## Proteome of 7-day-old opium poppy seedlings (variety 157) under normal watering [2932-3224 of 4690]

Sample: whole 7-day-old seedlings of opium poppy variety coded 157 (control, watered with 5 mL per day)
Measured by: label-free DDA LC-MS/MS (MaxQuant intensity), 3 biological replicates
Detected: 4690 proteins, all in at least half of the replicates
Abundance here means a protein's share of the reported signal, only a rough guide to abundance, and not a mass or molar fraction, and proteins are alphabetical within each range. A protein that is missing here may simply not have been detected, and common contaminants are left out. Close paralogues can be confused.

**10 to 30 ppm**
Symbol	Accession	Protein name
C5167_000201	A0A4Y7KT39	Peptidase A1 domain-containing protein
C5167_000437	A0A4Y7KVL7	Glycosyltransferase
C5167_000729	A0A4Y7KXD8	GST N-terminal domain-containing protein
C5167_000947	A0A4Y7KY12	Arogenate dehydratase
C5167_001059	A0A4Y7KXW6	Aquaporin
C5167_001300	A0A4Y7KW93	MoCF_biosynth domain-containing protein
C5167_001388	A0A4Y7KZ33	Chlorophyll a-b binding protein, chloroplastic
C5167_001490	A0A4Y7KZE9	Uncharacterized protein
C5167_001520	A0A4Y7KZ03	Uncharacterized protein
C5167_001739	A0A4Y7L023	Purple acid phosphatase
C5167_001806	A0A4Y7KWB7	AAA+ ATPase domain-containing protein
C5167_001813	A0A4Y7KWC5	Ubiquitin carboxyl-terminal hydrolase
C5167_001838	A0A4Y7L0D1	RRM domain-containing protein
C5167_002091	A0A4Y7L109	ethanolamine-phosphate cytidylyltransferase
C5167_002120	A0A4Y7L145	Uncharacterized protein
C5167_002239	A0A4Y7L0V1	Trichome birefringence-like C-terminal domain-containing protein
C5167_002370	A0A4Y7L1W9	Peroxidase
C5167_002404	A0A4Y7KZ74	Pulmonary surfactant-associated protein B
C5167_002433	A0A4Y7L144	PKS_ER domain-containing protein
C5167_002474	A0A4Y7L1S1	Glycosyltransferase subfamily 4-like N-terminal domain-containing protein
C5167_002494	A0A4Y7KY68	Anthranilate synthase
C5167_002541	A0A4Y7L1X0	U1 small nuclear ribonucleoprotein C
C5167_002545	A0A4Y7KZX6	WH1 domain-containing protein
C5167_002560	A0A4Y7L044	WHy domain-containing protein
C5167_002822	A0A4Y7L2S0	Pyr_redox_2 domain-containing protein
C5167_002878	A0A4Y7L2S7	Aldo_ket_red domain-containing protein
C5167_002956	A0A4Y7L286	X8 domain-containing protein
C5167_003182	A0A4Y7KZZ9	Protein TIC 100
C5167_003267	A0A4Y7L489	HP domain-containing protein
C5167_003363	A0A4Y7L4M8	Piwi domain-containing protein
C5167_003638	A0A4Y7L5C8	C3H1-type domain-containing protein
C5167_004361	A0A4Y7JAF6	Beta-Casp domain-containing protein
C5167_004392	A0A4Y7J7G9	Uncharacterized protein
C5167_004395	A0A4Y7JAP6	Protein kinase domain-containing protein
C5167_004596	A0A4Y7J9X4	Uncharacterized protein
C5167_004758	A0A4Y7J8I1	Protein phosphatase inhibitor 2
C5167_004785	A0A4Y7J8L2	Uncharacterized protein
C5167_004855	A0A4Y7JBV9	Cytochrome P450
C5167_004863	A0A4Y7J8U1	Alpha-L-fucosidase
C5167_004916	A0A4Y7JC26	Hexosyltransferase
C5167_005134	A0A4Y7J9L9	CAF17 C-terminal domain-containing protein
C5167_005320	A0A4Y7JE42	Bet_v_1 domain-containing protein
C5167_005438	A0A4Y7JEC2	Protein-lysine N-methyltransferase C5167_005438
C5167_005453	A0A4Y7JE17	Plastocyanin-like domain-containing protein
C5167_005542	A0A4Y7JF26	40S ribosomal protein S19
C5167_005739	A0A4Y7JBE3	Glycosyltransferase
C5167_006093	A0A4Y7JFT4	High-affinity nitrate transporter
C5167_006168	A0A4Y7JGH8	Uncharacterized protein
C5167_006399	A0A4Y7JHG1	Phospholipid-transporting ATPase
C5167_006777	A0A4Y7JIA0	Amidohydro-rel domain-containing protein
C5167_006798	A0A4Y7JEH6	Protein COFACTOR ASSEMBLY OF COMPLEX C SUBUNIT B CCB1, chloroplastic
C5167_006820	A0A4Y7JHF9	Stress up-regulated Nod 19 protein
C5167_007173	A0A4Y7JFM6	Uncharacterized protein
C5167_008041	A0A4Y7JTE3	glutathione transferase
C5167_008199	A0A4Y7JTV0	PPM-type phosphatase domain-containing protein
C5167_008460	A0A4Y7JUL1	Dirigent protein
C5167_008552	A0A4Y7JUW9	RRM domain-containing protein
C5167_008557	A0A4Y7JWB8	RRM domain-containing protein
C5167_008758	A0A4Y7JVF6	glutathione transferase
C5167_008771	A0A4Y7JYL3	CULLIN_2 domain-containing protein
C5167_008961	A0A4Y7JW14	PP28 domain-containing protein
C5167_008979	A0A4Y7JZ66	Prohibitin
C5167_008987	A0A4Y7K011	GB1/RHD3-type G domain-containing protein
C5167_009115	A0A4Y7K0G4	U2 snRNP auxiliary factor large subunit
C5167_009191	A0A4Y7JZS7	Uncharacterized protein
C5167_009366	A0A4Y7K158	Thioredoxin domain-containing protein
C5167_009448	A0A4Y7JXF9	Leucine--tRNA ligase
C5167_009496	A0A4Y7JXL0	Uncharacterized protein
C5167_009583	A0A4Y7K0W8	ABC1 domain-containing protein
C5167_009626	A0A4Y7JZ35	Matrin-type domain-containing protein
C5167_010028	A0A4Y7K353	Calcium-transporting ATPase
C5167_010038	A0A4Y7K1Z9	UvrD-like helicase ATP-binding domain-containing protein
C5167_010181	A0A4Y7K2C7	Beta-galactosidase
C5167_010200	A0A4Y7K3L6	Uncharacterized protein
C5167_010353	A0A4Y7K009	Signal sequence receptor subunit alpha
C5167_010391	A0A4Y7K2Y5	HATPase_c domain-containing protein
C5167_010534	A0A4Y7K3K5	Prolyl oligopeptidase
C5167_010627	A0A4Y7K3W3	CitMHS domain-containing protein
C5167_010654	A0A4Y7K2C1	Complex 1 LYR protein domain-containing protein
C5167_010838	A0A4Y7K1D3	CCG-binding protein 1
C5167_011528	A0A4Y7K4S1	glutathione transferase
C5167_011535	A0A4Y7K391	Glycine cleavage system H protein
C5167_011687	A0A4Y7K7T8	3-isopropylmalate dehydrogenase
C5167_012041	A0A4Y7IZH2	Bet_v_1 domain-containing protein
C5167_012070	A0A4Y7J0N5	Uncharacterized protein
C5167_012176	A0A4Y7IWP0	PsbP domain-containing protein
C5167_012438	A0A4Y7J0J9	SUN domain-containing protein
C5167_012459	A0A4Y7J0Y8	ABC transporter domain-containing protein
C5167_012503	A0A4Y7IZN1	WD_REPEATS_REGION domain-containing protein
C5167_013040	A0A4Y7J166	alanine--glyoxylate transaminase
C5167_013386	A0A4Y7J059	Carboxypeptidase
C5167_013431	A0A4Y7J3E5	YTH domain-containing protein
C5167_013541	A0A4Y7J4M6	ATP-dependent Clp protease proteolytic subunit
C5167_013626	A0A4Y7J3X6	Secondary thiamine-phosphate synthase enzyme
C5167_013663	A0A4Y7J504	Peptidase A1 domain-containing protein
C5167_013935	A0A4Y7J3R7	Protein phosphatase
C5167_014200	A0A4Y7J6T4	Small rubber particle protein
C5167_014439	A0A4Y7J772	RRM domain-containing protein
C5167_014570	A0A4Y7J6N7	Uncharacterized protein
C5167_014793	A0A4Y7J847	Alpha-galactosidase
C5167_014832	A0A4Y7J8N5	RNA helicase
C5167_014987	A0A4Y7J5M4	4HBT domain-containing protein
C5167_015728	A0A4Y7J7V2	H(+)-exporting diphosphatase
C5167_015750	A0A4Y7JAW9	Helicase ATP-binding domain-containing protein
C5167_015830	A0A4Y7JAA6	Uncharacterized protein
C5167_016906	A0A4Y7ILZ6	Leucine-rich repeat-containing N-terminal plant-type domain-containing protein
C5167_016925	A0A4Y7IHY4	Reticulon-like protein
C5167_017022	A0A4Y7IMB3	SWIB domain-containing protein
C5167_017102	A0A4Y7IIF7	Uncharacterized protein
C5167_017109	A0A4Y7ILS4	Cytochrome c oxidase subunit 5C
C5167_017206	A0A4Y7IM24	t-SNARE coiled-coil homology domain-containing protein
C5167_017238	A0A4Y7IIU2	Pectate lyase superfamily protein domain-containing protein
C5167_017394	A0A4Y7INE0	ADP-ribosylation factor-like protein 5
C5167_017451	A0A4Y7INJ6	Deubiquitinating enzyme MINDY-3
C5167_017604	A0A4Y7IN65	Ubiquitin-fold modifier-conjugating enzyme 1
C5167_017611	A0A4Y7IJW6	Glutamyl-tRNA reductase
C5167_017658	A0A4Y7INE7	Protein kinase domain-containing protein
C5167_017791	A0A4Y7IPF1	NAD(P)-bd_dom domain-containing protein
C5167_017830	A0A4Y7IL17	GBF-interacting protein 1 N-terminal domain-containing protein
C5167_018482	A0A4Y7IQQ5	ENTH domain-containing protein
C5167_018590	A0A4Y7IMP2	Protein kinase domain-containing protein
C5167_018667	A0A4Y7IS33	Transcriptional regulatory protein
C5167_019008	A0A4Y7IS08	40S ribosomal protein S12
C5167_019031	A0A4Y7ISX0	Lactamase_B domain-containing protein
C5167_019036	A0A4Y7IT42	Uncharacterized protein
C5167_019105	A0A4Y7IRC0	non-specific serine/threonine protein kinase
C5167_019269	A0A4Y7IT18	RF_PROK_I domain-containing protein
C5167_019318	A0A4Y7IT67	Single-stranded DNA binding protein Ssb-like OB fold domain-containing protein
C5167_019352	A0A4Y7IQI2	Clathrin light chain
C5167_019492	A0A4Y7ISF0	H(+)-exporting diphosphatase
C5167_019586	A0A4Y7IR35	Uncharacterized protein
C5167_019882	A0A4Y7IRG7	Uncharacterized protein
C5167_019947	A0A4Y7ITQ3	Lipase_GDSL domain-containing protein
C5167_020152	A0A4Y7ISR1	Legumain prodomain domain-containing protein
C5167_020382	A0A4Y7IUZ4	Sm protein F
C5167_020858	A0A4Y7IWB0	RRM domain-containing protein
C5167_020945	A0A4Y7IYF3	Uncharacterized protein
C5167_020991	A0A4Y7IV51	RRM domain-containing protein
C5167_020992	A0A4Y7IUK0	Uncharacterized protein
C5167_021970	A0A4Y7JKA8	Nodulin-like domain-containing protein
C5167_022134	A0A4Y7JH05	Aminopeptidase
C5167_022208	A0A4Y7JIS2	DEAD-box ATP-dependent RNA helicase 21
C5167_022225	A0A4Y7JK92	Phosphoribosyl-AMP cyclohydrolase
C5167_022316	A0A4Y7JKR7	DEK_C domain-containing protein
C5167_022579	A0A4Y7JLJ2	CULLIN_2 domain-containing protein
C5167_022638	A0A4Y7JMB4	V-SNARE domain-containing protein
C5167_022699	A0A4Y7JLS2	Pentacotripeptide-repeat region of PRORP domain-containing protein
C5167_022917	A0A4Y7JN31	K Homology domain-containing protein
C5167_023001	A0A4Y7JKE1	Endoglucanase
C5167_023026	A0A4Y7JN99	Methyltransf_11 domain-containing protein
C5167_023129	A0A4Y7JJT2	Phosphate transporter
C5167_023169	A0A4Y7JNT5	Reticulon-like protein
C5167_023382	A0A4Y7JNK5	Iron-sulfur cluster assembly protein
C5167_023404	A0A4Y7JNX5	DUF1421 domain-containing protein
C5167_023483	A0A4Y7JKV8	AD domain-containing protein
C5167_023508	A0A4Y7JPU1	DUF7734 domain-containing protein
C5167_023571	A0A4Y7JP40	15-cis-phytoene synthase
C5167_023619	A0A4Y7JP47	Calmodulin-binding protein
C5167_023891	A0A4Y7JM44	Histidine--tRNA ligase
C5167_024092	A0A4Y7JMM0	Gnk2-homologous domain-containing protein
C5167_024105	A0A4Y7JR85	SWIB domain-containing protein
C5167_024573	A0A4Y7JT00	Thioredoxin domain-containing protein
C5167_024623	A0A4Y7JS80	Peptidase A1 domain-containing protein
C5167_024639	A0A4Y7JSW7	RRM domain-containing protein
C5167_024819	A0A4Y7JSY6	Rad21_Rec8_N domain-containing protein
C5167_025158	A0A4Y7JQP4	Peptidase A1 domain-containing protein
C5167_025544	A0A4Y7JVL0	Agenet domain-containing protein
C5167_025614	A0A4Y7JV11	RRM domain-containing protein
C5167_031357	A0A4Y7K7A9	Uncharacterized protein
C5167_031391	A0A4Y7K717	LsmAD domain-containing protein
C5167_031423	A0A4Y7K5I2	START domain-containing protein
C5167_031459	A0A4Y7K882	Lycopene epsilon-cyclase
C5167_031577	A0A4Y7K7I9	Uncharacterized protein
C5167_031648	A0A4Y7K8T6	PITH domain-containing protein
C5167_031668	A0A4Y7K7Q1	Cupin type-1 domain-containing protein
C5167_031783	A0A4Y7K5G9	Glycosyltransferase
C5167_031784	A0A4Y7K6G6	Hexokinase
C5167_032081	A0A4Y7K6I6	Cytochrome P450
C5167_032429	A0A4Y7KAI1	MHD domain-containing protein
C5167_032438	A0A4Y7K8X1	WEB family protein
C5167_032525	A0A4Y7K947	Alpha-N-acetylglucosaminidase
C5167_032664	A0A4Y7K9H3	Protein transport protein SEC23
C5167_032677	A0A4Y7KC20	Inorganic diphosphatase
C5167_032700	A0A4Y7K8C3	Nudix hydrolase domain-containing protein
C5167_032723	A0A4Y7KC39	RRM domain-containing protein
C5167_032804	A0A4Y7KCG0	Phytocyanin domain-containing protein
C5167_032819	A0A4Y7KA45	diacylglycerol kinase
C5167_033436	A0A4Y7KE39	ATP-dependent Clp protease proteolytic subunit
C5167_033593	A0A4Y7KEI8	Uncharacterized protein
C5167_033707	A0A4Y7KF85	O-methyltransferase domain-containing protein
C5167_033753	A0A4Y7KE28	Threonine dehydratase
C5167_033773	A0A4Y7KEM5	Carboxypeptidase
C5167_034067	A0A4Y7KC06	Pectate lyase superfamily protein domain-containing protein
C5167_034458	A0A4Y7KHA5	Trafficking protein particle complex subunit 6B
C5167_035098	A0A4Y7KI82	NAB domain-containing protein
C5167_035125	A0A4Y7KIG1	RPN13_C domain-containing protein
C5167_035211	A0A4Y7KJH2	DUF89 domain-containing protein
C5167_037449	A0A4Y7IAH7	Uncharacterized protein
C5167_037557	A0A4Y7I714	Uncharacterized protein
C5167_037643	A0A4Y7I6Y5	Purple acid phosphatase
C5167_037682	A0A4Y7I9L8	DUF1640 domain-containing protein
C5167_037784	A0A4Y7IBQ0	Non-specific serine/threonine protein kinase
C5167_037935	A0A4Y7IAC5	Beta-adaptin-like protein
C5167_037957	A0A4Y7I7T0	Methyltransferase
C5167_038011	A0A4Y7IB85	Pyruvate dehydrogenase E1 component subunit alpha
C5167_038158	A0A4Y7IC27	Subtilisin-like protease SBT1.7
C5167_038178	A0A4Y7IBM2	Glucan endo-1,3-beta-D-glucosidase
C5167_038376	A0A4Y7ICF6	Protein VACUOLELESS1
C5167_038608	A0A4Y7I9P1	Thioredoxin domain-containing protein
C5167_038625	A0A4Y7IE28	methylcrotonoyl-CoA carboxylase
C5167_038675	A0A4Y7I9V2	Iso_dh domain-containing protein
C5167_039147	A0A4Y7IEL2	Major facilitator superfamily (MFS) profile domain-containing protein
C5167_039246	A0A4Y7IFV2	SKIP_SNW domain-containing protein
C5167_039319	A0A4Y7IBZ9	PB1 domain-containing protein
C5167_039588	A0A4Y7IG18	SGNH_hydro domain-containing protein
C5167_039616	A0A4Y7IF44	MORF/ORRM1/DAG-like MORF domain-containing protein
C5167_040143	A0A4Y7IHK6	ALA-interacting subunit
C5167_040251	A0A4Y7IIN8	DUF538 domain-containing protein
C5167_040380	A0A4Y7IJ31	Dipeptidylpeptidase IV N-terminal domain-containing protein
C5167_040399	A0A4Y7IEU2	Isocitrate lyase
C5167_040553	A0A4Y7IFE6	Sep15_SelM domain-containing protein
C5167_040575	A0A4Y7IFH4	Signal recognition particle 14 kDa protein
C5167_040651	A0A4Y7IFL5	Cysteine synthase
C5167_040656	A0A4Y7IJT6	LRRNT_2 domain-containing protein
C5167_040792	A0A4Y7IK67	C2 domain-containing protein
C5167_041025	A0A4Y7IGR1	Ribose-phosphate diphosphokinase
C5167_041097	A0A4Y7IL30	Arf-GAP domain-containing protein
C5167_041342	A0A4Y7IHM6	Phosphoglycerate mutase-like protein 1
C5167_042340	A0A4Y7L3K5	Nucleobase-ascorbate transporter 6
C5167_042449	A0A4Y7L5G5	CRAL-TRIO domain-containing protein
C5167_042470	A0A4Y7L2W9	DUF7906 domain-containing protein
C5167_042561	A0A4Y7L362	YccV-like domain-containing protein
C5167_043180	A0A4Y7L6N6	Exonuclease domain-containing protein
C5167_043284	A0A4Y7L910	Uncharacterized protein
C5167_043305	A0A4Y7L8S7	Complex 1 LYR protein domain-containing protein
C5167_043621	A0A4Y7L7X8	Uncharacterized protein
C5167_044132	A0A4Y7LAL8	galactinol--sucrose galactosyltransferase
C5167_044255	A0A4Y7LBX8	Glycosyltransferase
C5167_044456	A0A4Y7LC79	Coatomer subunit zeta
C5167_044573	A0A4Y7LBV1	YGGT family protein
C5167_044657	A0A4Y7LCS4	Uncharacterized protein
C5167_044916	A0A4Y7LC82	Uncharacterized protein
C5167_045044	A0A4Y7LCK3	Alkaline/neutral invertase
C5167_045404	A0A4Y7LDI8	KH domain-containing protein
C5167_045431	A0A4Y7LBN2	COP1-interacting protein 7
C5167_045436	A0A4Y7LDF0	Phosphoglycerate mutase (2,3-diphosphoglycerate-independent)
C5167_045549	A0A4Y7LBA3	DOG1 domain-containing protein
C5167_045588	A0A4Y7LDU8	Hydroxymethylglutaryl-CoA lyase
C5167_045593	A0A4Y7LCT4	Uncharacterized protein
C5167_045671	A0A4Y7LEB9	YTH domain-containing protein
C5167_045718	A0A4Y7LE13	SHSP domain-containing protein
C5167_045722	A0A4Y7LD73	S-formylglutathione hydrolase
C5167_045777	A0A4Y7LFC3	GlcNAc-1-P transferase
C5167_045893	A0A4Y7LC66	Alpha-L-arabinofuranosidase B arabinose-binding domain-containing protein
C5167_045954	A0A4Y7LDW9	PAP_fibrillin domain-containing protein
C5167_046018	A0A4Y7LEV8	Histone H2A
C5167_046020	A0A4Y7LGF2	Endo/exonuclease/phosphatase domain-containing protein
C5167_046052	A0A4Y7LDG3	Thioredoxin domain-containing protein
C5167_046520	A0A4Y7LE15	Uncharacterized protein
C5167_046990	A0A4Y7LHT2	Aldo_ket_red domain-containing protein
C5167_047067	A0A4Y7LHT9	Bet_v_1 domain-containing protein
C5167_047234	A0A4Y7LGS6	PHD-type domain-containing protein
C5167_047440	A0A4Y7LGN0	DUF7725 domain-containing protein
C5167_047466	A0A4Y7LGQ3	RRM domain-containing protein
C5167_047518	A0A4Y7LJT7	O-methyltransferase domain-containing protein
C5167_047533	A0A4Y7LKP9	Salutaridine synthase
C5167_047549	A0A4Y7LJW8	V-type proton ATPase subunit F
C5167_047633	A0A4Y7LK48	AAA domain-containing protein
C5167_047749	A0A4Y7LHI9	Uncharacterized protein
C5167_047819	A0A4Y7LIJ1	Fe2OG dioxygenase domain-containing protein
C5167_048342	A0A4Y7KLN2	Dihydrodipicolinate reductase N-terminal domain-containing protein
C5167_048465	A0A4Y7KM87	Short-chain dehydrogenase/reductase
C5167_048641	A0A4Y7KMJ3	HATPase_c domain-containing protein
C5167_048784	A0A4Y7KIY0	Phosphate-induced protein 1
C5167_049014	A0A4Y7KL07	J domain-containing protein
C5167_049027	A0A4Y7KL21	Alkaline/neutral invertase
C5167_049193	A0A4Y7KP39	Reticulon-like protein
C5167_049252	A0A4Y7KN12	Uncharacterized protein
C5167_049324	A0A4Y7KPG9	AAA domain-containing protein
C5167_049364	A0A4Y7KPT3	Translocase of chloroplast
C5167_049389	A0A4Y7KNJ8	Uncharacterized protein
C5167_049401	A0A4Y7KP84	Beta-Casp domain-containing protein
C5167_049459	A0A4Y7KKV7	Beta-glucosidase
C5167_049579	A0A4Y7KQ73	Protein kinase domain-containing protein
C5167_049861	A0A4Y7KQI0	L-lactate dehydrogenase
C5167_050131	A0A4Y7KRY2	Urea amidohydrolase
C5167_050403	A0A4Y7KPZ3	NADH dehydrogenase [ubiquinone] 1 beta subcomplex subunit 7
C5167_050433	A0A4Y7KSV7	Ras-related protein RHN1
C5167_050437	A0A4Y7KQ49	Succinate dehydrogenase subunit 5, mitochondrial
C5167_050618	A0A4Y7KP50	Lipoxygenase
C5167_050677	A0A4Y7KQR2	Alpha-galactosidase
COQ5	A0A4Y7I9H7	2-methoxy-6-polyprenyl-1,4-benzoquinol methylase, mitochondrial
GATB	A0A4Y7L8Y3	Glutamyl-tRNA(Gln) amidotransferase subunit B, chloroplastic/mitochondrial